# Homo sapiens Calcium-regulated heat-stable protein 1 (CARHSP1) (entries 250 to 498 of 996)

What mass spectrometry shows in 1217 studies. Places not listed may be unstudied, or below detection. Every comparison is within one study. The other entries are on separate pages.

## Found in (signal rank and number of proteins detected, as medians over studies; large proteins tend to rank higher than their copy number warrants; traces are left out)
KG-1 cells [#1300 of 6000 (1 study)]
OMM2.5 cells [#940 of 3400 (1 study)]
frontal cortex [#1000 of 3900 (4 studies, 810 to 1600)]
Mast97 cells [#1500 of 8700 (1 study)]
NCI-H1975 cells [#1200 of 5500 (2 studies, 760 to 1700)]
astrocytes [#1000 of 4000 (3 studies, 990 to 3200)]
A375 cells [#1300 of 5900 (14 studies, middle half 710 to 1600)]
iPSC-derived retinal pigment epithelium [#1400 of 7600 (1 study)]
iPSC-derived neurons [#1400 of 6800 (6 studies, 300 to 2500)]
Burkitt lymphoma tumor [#1200 of 4900 (1 study)]
QH cells [#990 of 3500 (1 study)]
P12-ICHIKAWA cells [#960 of 3300 (1 study)]
HMEC-1 cells [#960 of 3300 (1 study)]
HMC3 cells [#1500 of 8100 (2 studies, 860 to 2100)]
SET-2 cells [#1300 of 5900 (1 study)]
SW620 cells [#1200 of 5000 (6 studies, 830 to 2700)]
leukemic stem/progenitor cells [#1500 of 7800 (1 study)]
mesenchymal stem cells [#1200 of 5400 (2 studies, 820 to 1600)]
glomerulus [#910 of 2900 (2 studies, 900 to 910)]
HD-MB03 cells [#1100 of 4300 (2 studies, 930 to 1300)]
brain endothelial cells [#1600 of 8500 (1 study)]
NB4 cells [#1200 of 4900 (2 studies, 1100 to 1300)]
H9 embryonic stem cells [#1100 of 4600 (1 study)]
cardiac endothelial cells [#1600 of 8400 (1 study)]
LGG275 astrocytoma cells [#1200 of 5300 (1 study)]
medulla oblongata [#920 of 2900 (1 study)]
intestine [#790 of 2200 (1 study)]
JeKo-1 cells [#1300 of 5500 (1 study)]
bone marrow mesenchymal progenitor cells [#1000 of 3500 (1 study)]
AMO-1 cells [#1100 of 3900 (2 studies, 820 to 1300)]
MM6 cells [#1300 of 5900 (1 study)]
PL45 cells [#860 of 2500 (1 study)]
NBL-S cells [#1100 of 3900 (1 study)]
iPS cells [#1000 of 3400 (5 studies, 980 to 1100)]
brain [#1200 of 4700 (5 studies, 630 to 2100)]
HepAD38 cells [#1200 of 4400 (1 study)]
BJ-5ta cells [#1400 of 6400 (1 study)]
RD cells [#1500 of 7700 (2 studies, 360 to 2700)]
right ventricle myocardium [#900 of 2600 (1 study)]
H1299 cells [#1500 of 7300 (3 studies, 800 to 1700)]
ovarian tumor [#1500 of 7300 (3 studies, 900 to 1900)]
sputum [#760 of 1800 (1 study)]
D283 Med cells [#1700 of 9600 (1 study)]
pancreatic ductal adenocarcinoma xenograft (Homo sapiens with Mus musculus) [#940 of 2800 (1 study)]
dermal fibroblasts [#1300 of 5700 (9 studies, middle half 800 to 1500)]
Caki-2 cells [#1000 of 3300 (1 study)]
MCF-7 cells [#1200 of 4600 (26 studies, middle half 1000 to 2100)]
Panc 10.05 cells [#1300 of 5500 (1 study)]
enteroids [#1400 of 6300 (1 study)]
HEK293T cells [#1300 of 5500 (39 studies, middle half 1000 to 2000)]
pancreatic cancer cells [#1500 of 7000 (2 studies, 740 to 2300)]
OCI cells [#970 of 2900 (1 study)]
T-ALL cells [#1300 of 4800 (2 studies, 950 to 1600)]
HUVEC-CS cells [#1400 of 5900 (1 study)]
143B cells [#1200 of 4500 (1 study)]
nasal secretions [#680 of 1400 (1 study)]
low-grade serous ovarian carcinoma cell lines [#1400 of 5500 (1 study)]
IGROV1 cells [#1300 of 5200 (1 study)]
A549 cells [#1400 of 6200 (29 studies, middle half 1000 to 2600)]
bronchoalveolar lavage fluid (Homo sapiens with Severe acute respiratory syndrome coronavirus 2) [#490 of 720 (1 study)]
MKL-1 cells (Homo sapiens with Merkel cell polyomavirus) [#1100 of 3900 (1 study)]
SeAx cells [#1100 of 3500 (1 study)]
pancreatic islets [#1300 of 4700 (3 studies, 620 to 2100)]
ML-2 cells [#1400 of 5800 (1 study)]
metastatic tumor [#840 of 2100 (1 study)]
SNU-387 cells [#1500 of 6300 (2 studies, 740 to 2200)]
cartilage chondrocytes [#1000 of 3100 (1 study)]
HPB-ALL cells [#1100 of 3200 (1 study)]
blood outgrowth endothelial cells [#1700 of 8300 (1 study)]
Huh7 cells [#1600 of 7200 (11 studies, middle half 810 to 2900)]
induced hepatocytes [#1400 of 5900 (1 study)]
esophagus [#1300 of 4600 (4 studies, 590 to 1800)]
CD34+ hematopoietic stem/progenitor cells [#1600 of 7000 (1 study)]
SNU-423 cells [#1500 of 6600 (1 study)]
SK-N-BE(2) cells (Homo sapiens with Human alphaherpesvirus 3) [#1400 of 5600 (1 study)]
JSQ-3 cells [#1100 of 3300 (1 study)]
infected red blood cells (Plasmodium falciparum with Homo sapiens) [#840 of 1900 (1 study)]
MCF10A cells [#1500 of 6300 (7 studies, 1100 to 2200)]
saliva [#670 of 1200 (1 study)]
umbilical cord blood [#900 of 2200 (1 study)]
ERα-CALUX cells [#1300 of 4700 (1 study)]
SW48 cells [#1100 of 3400 (1 study)]
H1975 cells [#1100 of 3000 (1 study)]
nasal epithelium ALI culture [#1300 of 4300 (1 study)]
SQ20B cells [#1100 of 3200 (1 study)]
MV4-11 cells [#1600 of 6300 (6 studies, 890 to 1900)]
HUVEC [#1600 of 6500 (5 studies, 1100 to 2800)]
myoblasts [#1000 of 2700 (2 studies, 920 to 1100)]
A549 cells (Homo sapiens with Severe acute respiratory syndrome coronavirus 2) [#1300 of 4100 (4 studies, 540 to 4000)]
Mono-Mac-6 cells [#1500 of 6000 (1 study)]
myoblasts (Homo sapiens with Zika virus) [#1100 of 3300 (1 study)]
epidermis [#1000 of 2600 (1 study)]
trophectoderm stem cells [#1100 of 3000 (1 study)]
diffuse intrinsic pontine glioma cells [#1000 of 2600 (1 study)]
visceral adipose tissue [#900 of 2000 (2 studies, 600 to 1200)]
rectal cancer [#1300 of 4000 (1 study)]
cytotrophoblast progenitor cells [#1100 of 2900 (1 study)]
MOLT-16 cells [#1200 of 3400 (1 study)]
T cells [#1200 of 3300 (4 studies, 370 to 2000)]
jejunal enterocytes [#1600 of 6200 (1 study)]
iPSC-derived podocytes [#1200 of 3400 (1 study)]
RPE1 cells [#1200 of 3800 (4 studies, 590 to 1600)]
endothelial colony forming cells [#1800 of 8300 (1 study)]
THP-1 cells (Homo sapiens with Semliki Forest virus) [#1400 of 4900 (1 study)]
femoral artery [#1200 of 3600 (1 study)]
ovarian carcinoma [#1400 of 4400 (1 study)]
tumor pericytes [#1500 of 5600 (1 study)]
EA.hy926 cells [#1800 of 7900 (2 studies, 1600 to 2000)]
choroid plexus organoids [#1600 of 6300 (1 study)]
lung [#1300 of 4000 (8 studies, middle half 1000 to 1600)]
AGS cells [#1500 of 5300 (3 studies, 1000 to 1900)]
nasal epithelium ALI culture (Homo sapiens with Severe acute respiratory syndrome coronavirus 2) [#1300 of 4300 (1 study)]
cortical organoids [#1400 of 4800 (5 studies, 320 to 2800)]
MelJuSo cells [#1700 of 6700 (1 study)]
NIH:OVCAR-3 cells [#1400 of 4900 (1 study)]
HL-60 cells [#1500 of 5500 (4 studies, 1100 to 3600)]
meningioma [#960 of 2100 (1 study)]
parietal cortex [#1300 of 3700 (1 study)]
lung adenocarcinoma cells [#1700 of 7100 (2 studies, 1500 to 1900)]
PC-3 cells [#1700 of 6600 (8 studies, middle half 1200 to 1800)]
Huh7 cells (Homo sapiens with MERS coronavirus) [#1700 of 6900 (1 study)]
WM-266-4 cells [#1000 of 2500 (1 study)]
HEK293 Flp-In cells [#1900 of 8400 (1 study)]
mesangial cells [#1700 of 6800 (1 study)]
UM-UC-3 cells [#1500 of 5200 (1 study)]
SKM-1 cells [#1600 of 6000 (1 study)]
OE33 cells [#1400 of 4600 (2 studies, 360 to 2500)]
monocytes [#1200 of 3400 (2 studies, 840 to 1600)]
HPAC cells [#1400 of 4300 (2 studies, 1200 to 1500)]
HAP1 cells [#1800 of 7000 (12 studies, middle half 1400 to 2900)]
dorsolateral prefrontal cortex [#1100 of 2800 (1 study)]
intrahepatic cholangiocarcinoma cell lines [#1100 of 2700 (1 study)]
SD-1 cells [#1600 of 5700 (1 study)]
NCI-H838 cells [#1200 of 3100 (1 study)]
neutrophils [#1200 of 3000 (4 studies, 630 to 1600)]
DKFZ-BT66 cells [#1600 of 5700 (1 study)]
CD4+ T cells [#1900 of 7700 (3 studies, 1200 to 4200)]
N/TERT keratinocytes [#1500 of 4700 (1 study)]
tumor [#1700 of 6200 (1 study)]
A431/CCKBR cells [#1300 of 3500 (1 study)]
brown adipocytes [#1200 of 3100 (1 study)]
dermal microvascular endothelial cells [#1800 of 6700 (2 studies, 1700 to 1900)]
adipose-derived stem cells [#1200 of 3100 (1 study)]
NCI-H1650 cells [#1200 of 3300 (1 study)]
CFPAC-1 cells [#1000 of 2200 (2 studies, 770 to 1300)]
luminal progenitor cells [#1700 of 5800 (1 study)]
liver spheroids [#1700 of 5900 (1 study)]
cervical squamous cell carcinoma cells [#1700 of 6300 (1 study)]
SCaBER cells [#1600 of 5400 (1 study)]
meibomian gland carcinoma cells [#1300 of 3800 (1 study)]
3D intestinal model (Homo sapiens with Entamoeba histolytica) [#770 of 1200 (1 study)]
exocrine pancreas [#1700 of 5800 (2 studies, 1200 to 2200)]
WM239A cells [#1900 of 7200 (1 study)]
SW480 cells [#1800 of 6700 (8 studies, middle half 1300 to 2600)]
pancreas [#1300 of 3600 (6 studies, 420 to 1800)]
neural stem cells [#2000 of 8400 (2 studies, 830 to 3200)]
A2780 cells [#1700 of 6100 (4 studies, 1000 to 2600)]
PLB-985 cells [#1700 of 5900 (1 study)]
EGI-1 cells [#1700 of 5800 (1 study)]
activated CD4+ T cells [#1300 of 3400 (1 study)]
SK-N-BE(2) cells [#1800 of 6600 (2 studies, 1500 to 2100)]
WPMY-1 cells [#1200 of 3100 (1 study)]
U251 cells [#1600 of 5400 (3 studies, 1500 to 1800)]
pancreatic tumor [#1600 of 5100 (4 studies, 900 to 2700)]
vertebra [#1700 of 5700 (1 study)]
786-O cells [#1000 of 2200 (1 study)]
LS174T cells [#1500 of 4700 (2 studies, 1400 to 1600)]
ACHN cells [#1300 of 3400 (1 study)]
memory T cells [#1700 of 5500 (1 study)]
drain fluid [#870 of 1500 (1 study)]
JHOC-5 cells [#1900 of 6900 (2 studies, 1800 to 1900)]
exocrine pancreas parenchyma [#1700 of 5900 (1 study)]
cultured cancer cells [#2100 of 8300 (1 study)]
H1792 cells [#1200 of 2900 (1 study)]
lung tumor [#1700 of 5700 (4 studies, 140 to 3100)]
T47D cells [#1600 of 4800 (7 studies, 470 to 3300)]
pelvis [#1700 of 5400 (1 study)]
fibroblasts [#1800 of 6000 (4 studies, 1200 to 3300)]
trigeminal ganglion [#1100 of 2300 (1 study)]
HCT-15 cells [#1800 of 5900 (2 studies, 230 to 3300)]
THP-1 cells (Homo sapiens with Mycobacterium marinum) [#1300 of 3100 (1 study)]
colorectal tumor [#1500 of 4000 (5 studies, 1300 to 2000)]
substantia nigra [#1600 of 4800 (3 studies, 830 to 1600)]
H1944 cells [#1200 of 2700 (1 study)]
GP2d cells [#1800 of 6200 (1 study)]
skin fibroblasts [#1500 of 4100 (6 studies, 590 to 1700)]
hematopoietic stem cells [#1400 of 3500 (1 study)]
RPMI-8226 cells [#1800 of 6200 (2 studies, 1100 to 2600)]
THP-1 macrophages [#1600 of 4800 (7 studies, 960 to 3300)]
alveolar type 2 epithelial cells [#1200 of 2600 (1 study)]
2102Ep cells [#1300 of 3200 (1 study)]
pericytes (Homo sapiens with Severe acute respiratory syndrome coronavirus 2) [#1900 of 6500 (1 study)]
SUIT-2 cells [#1100 of 2300 (2 studies, 990 to 1300)]
AC16 cells (Homo sapiens with Severe acute respiratory syndrome coronavirus 2) [#1600 of 4400 (1 study)]
glioblastoma stem cells [#1400 of 3400 (1 study)]
uterine fluid [#1200 of 2400 (1 study)]
SK-OV-3 cells [#1400 of 3400 (6 studies, 430 to 3300)]
A549 cells (Homo sapiens with Influenza A virus) [#2000 of 7100 (4 studies, 520 to 4200)]
regulatory T cells [#1300 of 3100 (1 study)]
placental villi (Homo sapiens with Zika virus) [#1400 of 3200 (1 study)]
CD8+ T cells [#1100 of 2000 (2 studies, 670 to 1500)]
oral squamous cell carcinoma tissue [#990 of 1700 (1 study)]
Caco-2 cells [#1700 of 4900 (6 studies, 230 to 2700)]
surgical drain fluid [#1000 of 1700 (1 study)]
22Rv1 cells [#1700 of 5100 (8 studies, middle half 1100 to 2400)]
jejunal mucosa [#2000 of 6400 (1 study)]
THP-1 cells [#1700 of 5000 (16 studies, middle half 1100 to 2300)]
temporal lobe [#1500 of 3800 (1 study)]
SK-MEL-239 cells [#1700 of 4700 (1 study)]
Caki-1 cells [#1400 of 3400 (1 study)]
CD8+ CAR-T cells [#1900 of 6400 (1 study)]
Expi293F cells [#1400 of 3400 (1 study)]
RKO cells [#1900 of 5900 (5 studies, 1300 to 2900)]
blood neutrophils [#1500 of 3900 (8 studies, middle half 1200 to 1600)]
placental villi [#1400 of 3200 (1 study)]
naive pluripotent stem cells [#1600 of 4300 (1 study)]
induced regulatory T cells [#1500 of 3500 (1 study)]
iPSC-derived cortical neurons [#1800 of 5500 (2 studies, 450 to 3200)]
HCT116 cells [#1800 of 5300 (31 studies, middle half 1400 to 2400)]
ECRF24 cells [#1400 of 3300 (1 study)]
SK-N-SH cells (Homo sapiens with Japanese encephalitis virus) [#1400 of 3200 (1 study)]
pericytes (Homo sapiens with Human immunodeficiency virus 1 with Severe acute respiratory syndrome coronavirus 2) [#2000 of 6500 (1 study)]
bladder cancer cell lines [#1700 of 4900 (1 study)]
KMS-34 cells [#1700 of 4700 (1 study)]
iPSC-derived astrocytes [#2100 of 6800 (4 studies, 1900 to 4500)]
skull [#1800 of 5100 (1 study)]
BT-474 cells [#1900 of 5800 (4 studies, 780 to 3500)]
Calu-3 cells (Homo sapiens with Severe acute respiratory syndrome coronavirus 2) [#2200 of 7400 (4 studies, 840 to 3000)]
LS1034 cells [#2200 of 7900 (1 study)]
SiHa cells [#960 of 1400 (1 study)]
olfactory mucosa [#1500 of 3300 (1 study)]
LOUCY cells [#1500 of 3600 (1 study)]
LS180 cells [#2700 of 11000 (1 study)]
SK-N-SH cells (Homo sapiens with West Nile virus) [#1500 of 3200 (1 study)]
BxPC-3 cells [#1200 of 2400 (1 study)]
aortic endothelial cells [#2000 of 6100 (2 studies, 1600 to 2500)]
dermal lymphatic endothelial cells [#1800 of 4600 (1 study)]
hippocampal graft (Homo sapiens with Mus musculus) [#2300 of 7600 (1 study)]
BEAS-2B cells [#1900 of 5100 (2 studies, 1400 to 2300)]
RPTEC/TERT1 cells [#1500 of 3300 (2 studies)]
coronary artery smooth muscle cells [#1600 of 3600 (2 studies, 1500 to 1600)]
liver sinusoidal endothelial cells [#2200 of 6800 (1 study)]
podocytes [#1300 of 2400 (1 study)]
Huh7 cells (Homo sapiens with SARS coronavirus) [#2100 of 6500 (1 study)]
colon [#1700 of 4400 (6 studies, 1500 to 2100)]
OCI-AML2 cells [#1900 of 5200 (2 studies, 1400 to 2400)]
DLD-1 cells [#2000 of 5600 (6 studies, 330 to 4300)]
perirhinal cortex [#1900 of 4900 (1 study)]
SK-N-SH cells [#1500 of 3300 (1 study)]